Serine/threonine-protein phosphatase PP1 isozyme 8 (TOPP8) in Arabidopsis thaliana

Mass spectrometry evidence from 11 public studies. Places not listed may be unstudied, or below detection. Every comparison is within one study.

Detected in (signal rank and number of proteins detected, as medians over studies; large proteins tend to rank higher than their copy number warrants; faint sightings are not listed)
- shoot	#1600 of 5000 (2 studies, 1400 to 1800)
- root	#2500 of 7600 (3 studies, 2000 to 4600)
- seed	#3400 of 7800 (1 study)
- seedling	#3100 of 6200 (2 studies, 2400 to 3800)
- cell suspension culture	#2900 of 4800 (1 study)

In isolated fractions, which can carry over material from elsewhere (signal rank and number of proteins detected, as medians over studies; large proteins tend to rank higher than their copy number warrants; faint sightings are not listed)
- cell suspension culture, soluble fraction	#1500 of 6000 (1 study)

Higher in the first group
- carbon starvation vs control with carbon, in atg5 knockout — Arabidopsis thaliana plants — 1.5× (n=4)
- carbon starvation vs control with carbon, in atg7 knockout — Arabidopsis thaliana plants — 1.5× (n=4)
- carbon starvation vs control with carbon, in atg8 nine-gene mutant — Arabidopsis thaliana plants — 1.6× (n=4)

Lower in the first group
- proUBQ10::sfGFP-MfnG (OMY-producing) vs wild type — shoots of 14-day-old Arabidopsis thaliana seedlings grown on MS Gelzan plates — 1.6× (n=3)

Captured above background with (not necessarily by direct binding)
- AHA-labelled click enrichment vs no-AHA control — click-enriched newly synthesized proteins from Arabidopsis thaliana seedlings — 2× (n=4)